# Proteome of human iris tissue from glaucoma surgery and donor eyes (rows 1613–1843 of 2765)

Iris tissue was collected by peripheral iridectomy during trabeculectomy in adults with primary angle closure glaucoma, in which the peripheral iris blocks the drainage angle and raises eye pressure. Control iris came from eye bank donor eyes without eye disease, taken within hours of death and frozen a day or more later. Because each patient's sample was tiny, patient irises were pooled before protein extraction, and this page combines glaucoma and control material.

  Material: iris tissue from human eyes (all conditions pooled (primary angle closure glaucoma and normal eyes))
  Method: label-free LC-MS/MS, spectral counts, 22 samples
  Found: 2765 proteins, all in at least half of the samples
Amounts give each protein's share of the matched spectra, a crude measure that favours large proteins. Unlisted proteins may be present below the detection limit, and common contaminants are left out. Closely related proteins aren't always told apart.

Eukaryotic translation initiation factor 3 subunit G (EIF3G): 130 ppm, detected in 21 of 22; Fermitin family homolog 3 (FERMT3): 130 ppm, detected in 19 of 22; Signal recognition particle subunit SRP68 (SRP68): 130 ppm; Prefoldin subunit 5 (PFDN5): 130 ppm; Rho GDP-dissociation inhibitor 2 (ARHGDIB): 130 ppm, detected in 21 of 22; Myc box-dependent-interacting protein 1 (BIN1): 130 ppm; Chitobiosyldiphosphodolichol beta-mannosyltransferase (ALG1): 130 ppm, detected in 19 of 22; Chromodomain-helicase-DNA-binding protein 4 (CHD4): 130 ppm, detected in 19 of 22; CD276 antigen (CD276): 130 ppm, detected in 21 of 22; Small ribosomal subunit protein uS8 (RPS15A): 130 ppm, detected in 21 of 22; Interferon-induced GTP-binding protein Mx1 (MX1/MX2): 130 ppm, detected in 19 of 22; Transmembrane emp24 domain-containing protein 9 (TMED9): 130 ppm, detected in 20 of 22; Retinoid-inducible serine carboxypeptidase (SCPEP1): 130 ppm; N-acylglucosamine 2-epimerase (RENBP): 130 ppm; Phosphoribosyl pyrophosphate synthase-associated protein 2 (PRPSAP2): 130 ppm; Nephronectin (NPNT): 130 ppm, detected in 19 of 22; CD9 antigen (CD9): 130 ppm; Deoxyribonuclease-2-alpha (DNASE2): 130 ppm, detected in 20 of 22; Beta-2-microglobulin (B2M): 130 ppm; Coiled-coil-helix-coiled-coil-helix domain-containing protein 2 (CHCHD2/CHCHD2P9): 130 ppm.
Translin-associated protein X (TSNAX): 130 ppm; Proliferating cell nuclear antigen (PCNA): 130 ppm; Clathrin interactor 1 (CLINT1): 130 ppm, detected in 21 of 22; Mannose-P-dolichol utilization defect 1 protein (MPDU1): 130 ppm; Mitochondrial import inner membrane translocase subunit Tim9 (TIMM9): 130 ppm, detected in 21 of 22; Signal peptidase complex subunit 3 (SPCS3): 130 ppm; Myosin phosphatase Rho-interacting protein (MPRIP): 130 ppm, detected in 21 of 22; Probable aminopeptidase NPEPL1 (NPEPL1): 130 ppm, detected in 19 of 22; Mannose-1-phosphate guanylyltransferase catalytic subunit beta (GMPPB): 130 ppm, detected in 20 of 22; N-acetylated-alpha-linked acidic dipeptidase 2 (NAALAD2): 130 ppm, detected in 20 of 22; Beta-1-syntrophin (SNTB1): 130 ppm, detected in 21 of 22; Lysophosphatidylserine lipase ABHD12 (ABHD12): 130 ppm; Thioredoxin domain-containing protein 17 (TXNDC17): 130 ppm, detected in 20 of 22; Dynein light chain Tctex-type 3 (DYNLT3): 130 ppm; Legumain (LGMN): 130 ppm, detected in 21 of 22; Large ribosomal subunit protein bL19m (MRPL19): 130 ppm; Fructosamine-3-kinase (FN3K): 130 ppm, detected in 20 of 22; Elongation factor Ts, mitochondrial (TSFM): 130 ppm; Methionine adenosyltransferase 2 subunit beta (MAT2B): 130 ppm, detected in 21 of 22; V-type proton ATPase subunit G 1 (ATP6V1G1): 130 ppm, detected in 21 of 22.
Choline dehydrogenase, mitochondrial (CHDH): 130 ppm; Multiple coagulation factor deficiency protein 2 (MCFD2): 130 ppm; 4'-phosphopantetheine phosphatase (PANK4): 130 ppm, detected in 21 of 22; DnaJ homolog subfamily B member 1 (DNAJB1): 130 ppm; NADH-ubiquinone oxidoreductase chain 5 (MT-ND5): 130 ppm, detected in 20 of 22; Translationally-controlled tumor protein (TPT1): 130 ppm, detected in 21 of 22; Coxsackievirus and adenovirus receptor (CXADR): 130 ppm; Glycogenin-1 (GYG1): 130 ppm, detected in 21 of 22; Alpha-N-acetylgalactosaminidase (NAGA): 130 ppm, detected in 21 of 22; Persulfide dioxygenase ETHE1, mitochondrial (ETHE1): 130 ppm, detected in 21 of 22; 5'-deoxynucleotidase HDDC2 (HDDC2): 130 ppm; Syntaxin-4 (STX4): 130 ppm; Protein NipSnap homolog 2 (NIPSNAP2): 130 ppm; Vacuolar protein sorting-associated protein 18 homolog (VPS18): 130 ppm; Bifunctional coenzyme A synthase (COASY): 130 ppm, detected in 20 of 22; Dehydrogenase/reductase SDR family member 7B (DHRS7B): 130 ppm, detected in 20 of 22; Large ribosomal subunit protein eL22 (RPL22): 130 ppm; Aquaporin-1 (AQP1): 130 ppm; Calcyclin-binding protein (CACYBP): 130 ppm; Tumor protein D53 (TPD52L1): 130 ppm.
Low molecular weight phosphotyrosine protein phosphatase (ACP1): 130 ppm, detected in 20 of 22; Calmodulin regulator protein PCP4 (PCP4): 130 ppm; RUS1 family protein C16orf58 (C16orf58): 130 ppm, detected in 20 of 22; GATOR complex protein MIOS (MIOS): 120 ppm, detected in 20 of 22; Protein arginine N-methyltransferase 5 (PRMT5): 120 ppm, detected in 21 of 22; Nuclear transport factor 2 (NUTF2): 120 ppm; Protein unc-45 homolog A (UNC45A): 120 ppm, detected in 21 of 22; Tubulin beta-3 chain (TUBB3): 120 ppm, detected in 21 of 22; Solute carrier family 12 member 2 (SLC12A2): 120 ppm, detected in 21 of 22; Small glutamine-rich tetratricopeptide repeat-containing protein alpha (SGTA): 120 ppm, detected in 19 of 22; 2',5'-phosphodiesterase 12 (PDE12): 120 ppm, detected in 21 of 22; Protocadherin-7 (PCDH7): 120 ppm; Solute carrier family 2, facilitated glucose transporter member 4 (SLC2A4): 120 ppm; Myotrophin (MTPN): 120 ppm; Succinate-semialdehyde dehydrogenase, mitochondrial (ALDH5A1): 120 ppm, detected in 21 of 22; Protein DEK (DEK): 120 ppm, detected in 21 of 22; 26S proteasome non-ATPase regulatory subunit 9 (PSMD9): 120 ppm, detected in 20 of 22; STE20-like serine/threonine-protein kinase (SLK): 120 ppm, detected in 21 of 22; Exocyst complex component 4 (EXOC4): 120 ppm, detected in 19 of 22; Plasma protease C1 inhibitor (SERPING1): 120 ppm, detected in 20 of 22.
V-type proton ATPase subunit F (ATP6V1F): 120 ppm; BAG family molecular chaperone regulator 3 (BAG3): 120 ppm; Nuclear pore complex protein Nup205 (NUP205): 120 ppm, detected in 21 of 22; 5-hydroxymethyl-dUMP N-hydrolase (DNPH1): 120 ppm; Protein disulfide-isomerase TMX3 (TMX3): 120 ppm, detected in 21 of 22; Acidic leucine-rich nuclear phosphoprotein 32 family member E (ANP32E): 120 ppm, detected in 21 of 22; ATPase family AAA domain-containing protein 3A (ATAD3A): 120 ppm, detected in 21 of 22; H(+)/Cl(-) exchange transporter 6 (CLCN6): 120 ppm, detected in 18 of 22; Signal transducing adapter molecule 1 (STAM): 120 ppm, detected in 21 of 22; Fibronectin type-III domain-containing protein 3A (FNDC3A): 120 ppm, detected in 21 of 22; Aminoacylase-1 (ACY1): 120 ppm, detected in 19 of 22; Receptor-type tyrosine-protein phosphatase C (PTPRC): 120 ppm, detected in 18 of 22; NPC intracellular cholesterol transporter 2 (NPC2): 120 ppm; Mitochondrial import inner membrane translocase subunit TIM44 (TIMM44): 120 ppm; Golgin subfamily A member 2 (GOLGA2): 120 ppm; VIP36-like protein (LMAN2L): 120 ppm, detected in 19 of 22; Elongation factor G, mitochondrial (GFM1): 120 ppm, detected in 21 of 22; Large ribosomal subunit protein uL15 (RPL27A): 120 ppm; Epiplakin (EPPK1): 120 ppm; GMP reductase 2 (GMPR2): 120 ppm, detected in 21 of 22.
Lysophospholipase-like protein 1 (LYPLAL1): 120 ppm; Protein canopy homolog 4 (CNPY4): 120 ppm, detected in 21 of 22; Alpha-1-syntrophin (SNTA1): 120 ppm; E3 ubiquitin-protein ligase UBR4 (UBR4): 120 ppm, detected in 17 of 22; Hephaestin (HEPH): 120 ppm, detected in 21 of 22; AH receptor-interacting protein (AIP): 120 ppm; Serine/arginine-rich splicing factor 9 (SRSF9): 120 ppm, detected in 19 of 22; NADH dehydrogenase [ubiquinone] 1 alpha subcomplex subunit 13 (NDUFA13): 120 ppm; UPF0587 protein C1orf123 (C1orf123): 120 ppm, detected in 20 of 22; Poly(rC)-binding protein 2 (PCBP2): 120 ppm, detected in 19 of 22; Mitochondrial proton/calcium exchanger protein (LETM1): 120 ppm, detected in 18 of 22; Mitochondrial amidoxime reducing component 2 (MTARC2): 120 ppm, detected in 21 of 22; Calcium/calmodulin-dependent protein kinase type II subunit gamma (CAMK2G): 120 ppm, detected in 19 of 22; NADH dehydrogenase [ubiquinone] 1 beta subcomplex subunit 8, mitochondrial (NDUFB8): 120 ppm; Synaptosomal-associated protein 23 (SNAP23): 120 ppm, detected in 20 of 22; Collectin-12 (COLEC12): 120 ppm, detected in 20 of 22; 26S proteasome non-ATPase regulatory subunit 10 (PSMD10): 120 ppm; Cell cycle exit and neuronal differentiation protein 1 (CEND1): 120 ppm; RNA-binding protein 39 (RBM39): 120 ppm, detected in 21 of 22; MAGUK p55 subfamily member 2 (MPP2): 120 ppm, detected in 20 of 22.
Collagen alpha-4(IV) chain (COL4A4): 120 ppm, detected in 21 of 22; Carnitine O-palmitoyltransferase 2, mitochondrial (CPT2): 120 ppm, detected in 20 of 22; Fibroblast growth factor 2 (FGF2): 120 ppm, detected in 21 of 22; Heat shock protein 105 kDa (HSPH1/HSPA4L): 120 ppm, detected in 20 of 22; Peptidyl-tRNA hydrolase 2, mitochondrial (PTRH2): 120 ppm, detected in 21 of 22; 7-dehydrocholesterol reductase (DHCR7): 120 ppm, detected in 21 of 22; Two pore channel protein 1 (TPCN1): 110 ppm, detected in 19 of 22; Anion exchange protein 2 (SLC4A2): 110 ppm, detected in 20 of 22; Copper transport protein ATOX1 (ATOX1): 110 ppm; Cdc42 effector protein 4 (CDC42EP4): 110 ppm; NEDD8-activating enzyme E1 regulatory subunit (NAE1): 110 ppm, detected in 20 of 22; Oxaloacetate tautomerase FAHD1, mitochondrial (FAHD1): 110 ppm; Junctional adhesion molecule C (JAM3): 110 ppm, detected in 19 of 22; Oxysterol-binding protein 1 (OSBP): 110 ppm, detected in 18 of 22; Cation-dependent mannose-6-phosphate receptor (M6PR): 110 ppm; Poly(ADP-ribose) glycohydrolase ARH3 (ADPRHL2): 110 ppm, detected in 21 of 22; Histone H1.5 (H1-5): 110 ppm, detected in 21 of 22; Endophilin-B2 (SH3GLB2): 110 ppm, detected in 21 of 22; COP9 signalosome complex subunit 3 (COPS3): 110 ppm, detected in 16 of 22; Sorting nexin-8 (SNX8): 110 ppm.
Spermine synthase (SMS): 110 ppm, detected in 18 of 22; Protein CutA (CUTA): 110 ppm, detected in 21 of 22; Tubulin--tyrosine ligase-like protein 12 (TTLL12): 110 ppm, detected in 18 of 22; Tubulin-specific chaperone D (TBCD): 110 ppm, detected in 19 of 22; 2-oxoisovalerate dehydrogenase subunit beta, mitochondrial (BCKDHB): 110 ppm; L-fucose dehydrogenase (HSD17B14): 110 ppm, detected in 20 of 22; NIF3-like protein 1 (NIF3L1): 110 ppm, detected in 18 of 22; Haloacid dehalogenase-like hydrolase domain-containing protein 2 (HDHD2): 110 ppm, detected in 21 of 22; Dynein light chain 1, cytoplasmic (DYNLL1/DYNLL2): 110 ppm, detected in 20 of 22; DNA repair protein RAD50 (RAD50): 110 ppm, detected in 21 of 22; CDP-diacylglycerol--inositol 3-phosphatidyltransferase (CDIPT): 110 ppm, detected in 20 of 22; Small ribosomal subunit protein eS27 (RPS27): 110 ppm; Peptidyl-prolyl cis-trans isomerase FKBP5 (FKBP5): 110 ppm, detected in 21 of 22; Eukaryotic translation initiation factor 4 gamma 2 (EIF4G2): 110 ppm, detected in 17 of 22; Dolichol-phosphate mannosyltransferase subunit 3 (DPM3): 110 ppm; Mitochondrial pyruvate carrier 2 (MPC2): 110 ppm, detected in 21 of 22; U6 snRNA-associated Sm-like protein LSm2 (LSM2): 110 ppm, detected in 19 of 22; Protein S100-A4 (S100A4): 110 ppm, detected in 20 of 22; PAT complex subunit CCDC47 (CCDC47): 110 ppm; Tetraspanin-14 (TSPAN14): 110 ppm, detected in 20 of 22.
Small nuclear ribonucleoprotein-associated proteins B and B' (SNRPB/SNRPN): 110 ppm; Integrin alpha-M (ITGAM): 110 ppm, detected in 17 of 22; Metaxin-2 (MTX2): 110 ppm, detected in 21 of 22; Lymphocyte-specific protein 1 (LSP1): 110 ppm, detected in 17 of 22; Mitochondrial import inner membrane translocase subunit Tim8 A (TIMM8A): 110 ppm; Carboxymethylenebutenolidase homolog (CMBL): 110 ppm, detected in 21 of 22; Peflin (PEF1): 110 ppm, detected in 21 of 22; Growth factor receptor-bound protein 2 (GRB2): 110 ppm, detected in 21 of 22; ADP-sugar pyrophosphatase (NUDT5): 110 ppm, detected in 20 of 22; DnaJ homolog subfamily C member 13 (DNAJC13): 110 ppm, detected in 19 of 22; Spliceosome associated factor 3, U4/U6 recycling protein (SART3): 110 ppm; Testis-expressed protein 2 (TEX2): 110 ppm, detected in 21 of 22; Phospholipid hydroperoxide glutathione peroxidase GPX4 (GPX4): 110 ppm, detected in 21 of 22; Transmembrane protein 245 (TMEM245): 110 ppm, detected in 21 of 22; Mitochondrial import receptor subunit TOM22 homolog (TOMM22): 110 ppm, detected in 19 of 22; Ran-binding protein 3 (RANBP3): 110 ppm; Phospholysine phosphohistidine inorganic pyrophosphate phosphatase (LHPP): 110 ppm, detected in 20 of 22; Mitochondrial chaperone BCS1 (BCS1L): 110 ppm, detected in 21 of 22; Small ribosomal subunit protein eS28 (RPS28): 110 ppm, detected in 20 of 22; Hsp70-binding protein 1 (HSPBP1): 110 ppm, detected in 19 of 22.
Apoptosis-associated speck-like protein containing a CARD (PYCARD): 110 ppm, detected in 19 of 22; Outer mitochondrial transmembrane helix translocase (ATAD1): 110 ppm; Keratocan (KERA): 110 ppm, detected in 21 of 22; Rap1 GTPase-GDP dissociation stimulator 1 (RAP1GDS1): 110 ppm, detected in 17 of 22; Proteasome inhibitor PI31 subunit (PSMF1): 110 ppm, detected in 18 of 22; Large ribosomal subunit protein eL31 (RPL31): 110 ppm, detected in 21 of 22; NADH dehydrogenase [ubiquinone] 1 beta subcomplex subunit 11, mitochondrial (NDUFB11): 110 ppm; Deoxyribose-phosphate aldolase (DERA): 110 ppm, detected in 19 of 22; Folate receptor beta (FOLR2/FOLR3): 110 ppm, detected in 20 of 22; Prostaglandin-H2 D-isomerase (PTGDS): 110 ppm, detected in 20 of 22; Cellular retinoic acid-binding protein 2 (CRABP2): 110 ppm, detected in 19 of 22; Syntaxin-8 (STX8): 110 ppm; Peptidyl-prolyl cis-trans isomerase FKBP8 (FKBP8): 110 ppm; Histidine-rich glycoprotein (HRG): 110 ppm, detected in 16 of 22; Nucleobindin-2 (NUCB2): 110 ppm, detected in 21 of 22; Sodium/potassium-transporting ATPase subunit beta-2 (ATP1B2): 110 ppm; Protein S100-A6 (S100A6): 110 ppm, detected in 16 of 22; Major prion protein (PRNP): 110 ppm; Inositol polyphosphate 1-phosphatase (INPP1): 110 ppm, detected in 19 of 22; Pterin-4-alpha-carbinolamine dehydratase (PCBD1): 110 ppm, detected in 21 of 22.
Apolipoprotein L2 (APOL2): 110 ppm, detected in 21 of 22; Cyclin-dependent kinase 2 (CDK2/CDK3): 100 ppm, detected in 20 of 22; NLR family member X1 (NLRX1): 100 ppm; LIM and senescent cell antigen-like-containing domain protein 2 (LIMS2): 100 ppm, detected in 21 of 22; ATP-binding cassette sub-family E member 1 (ABCE1): 100 ppm, detected in 19 of 22; CB1 cannabinoid receptor-interacting protein 1 (CNRIP1): 100 ppm, detected in 21 of 22; Protein dpy-30 homolog (DPY30): 100 ppm, detected in 20 of 22; Antiviral innate immune response effector IFIT1 (IFIT1): 100 ppm, detected in 20 of 22; UPF0505 protein C16orf62 (C16orf62): 100 ppm, detected in 20 of 22; Heterogeneous nuclear ribonucleoprotein L-like (HNRNPLL): 100 ppm, detected in 18 of 22; Four and a half LIM domains protein 2 (FHL2): 100 ppm, detected in 21 of 22; Scaffold attachment factor B1 (SAFB/SAFB2): 100 ppm, detected in 19 of 22; Endophilin-B1 (SH3GLB1): 100 ppm, detected in 21 of 22; Adenylate kinase 4, mitochondrial (AK4): 100 ppm, detected in 19 of 22; Ribosomal L1 domain-containing protein 1 (RSL1D1): 100 ppm, detected in 18 of 22; 1-acyl-sn-glycerol-3-phosphate acyltransferase alpha (AGPAT1): 100 ppm, detected in 21 of 22; Glia-derived nexin (SERPINE2): 100 ppm, detected in 16 of 22; Osteopetrosis-associated transmembrane protein 1 (OSTM1): 100 ppm, detected in 18 of 22; ATP-binding cassette sub-family D member 3 (ABCD3): 100 ppm, detected in 21 of 22; Non-histone chromosomal protein HMG-17 (HMGN2): 100 ppm, detected in 21 of 22.
Cytochrome b-c1 complex subunit 8 (UQCRQ): 100 ppm, detected in 21 of 22; COP9 signalosome complex subunit 6 (COPS6): 100 ppm, detected in 21 of 22; Sorbin and SH3 domain-containing protein 2 (SORBS2): 100 ppm, detected in 19 of 22; Kininogen-1 (KNG1): 100 ppm, detected in 19 of 22; Podocalyxin (PODXL): 100 ppm; Hydroxyacylglutathione hydrolase, mitochondrial (HAGH): 100 ppm; Mitochondrial-processing peptidase subunit alpha (PMPCA): 100 ppm; Protein eva-1 homolog C (EVA1C): 100 ppm, detected in 21 of 22; NADH dehydrogenase [ubiquinone] iron-sulfur protein 6, mitochondrial (NDUFS6): 100 ppm, detected in 19 of 22; SH3 domain-binding glutamic acid-rich-like protein 2 (SH3BGRL2): 100 ppm; Polyadenylate-binding protein 4 (PABPC4): 100 ppm.